# C4B63_4g515 Uncharacterized protein, Trypanosoma cruzi

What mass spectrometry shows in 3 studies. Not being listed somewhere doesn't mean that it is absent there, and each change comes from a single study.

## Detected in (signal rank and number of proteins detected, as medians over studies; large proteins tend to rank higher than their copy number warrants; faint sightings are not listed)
* cultured cells (Trypanosoma cruzi with Rattus norvegicus)  #49 of 3100 (1 study)
* cultured cells  #110 of 3200 (1 study)
* trypomastigotes  #1200 of 2300 (1 study)

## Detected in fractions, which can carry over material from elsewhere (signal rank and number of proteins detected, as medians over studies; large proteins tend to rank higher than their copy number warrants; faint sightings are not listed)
* cultured cells, soluble fraction  #87 of 2000 (1 study)

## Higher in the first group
* Trypanosoma cruzi Sylvio X10 amastigotes purified from infected H9-C2 cardiomyocyte cultures vs Trypanosoma cruzi Sylvio X10 epimastigotes from axenic culture; amastigotes vs epimastigotes: 1.5x (n=4)

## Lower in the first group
* Trypanosoma cruzi Sylvio X10 metacyclic trypomastigotes purified from culture vs Trypanosoma cruzi Sylvio X10 epimastigotes from axenic culture; metacyclic trypomastigotes vs epimastigotes: 3.2x (n=4)
* Trypanosoma cruzi Sylvio X10 cell culture-derived trypomastigotes from infected H9-C2 cardiomyocyte cultures vs Trypanosoma cruzi Sylvio X10 epimastigotes from axenic culture; cell-derived trypomastigotes vs epimastigotes: 2.3x (n=4)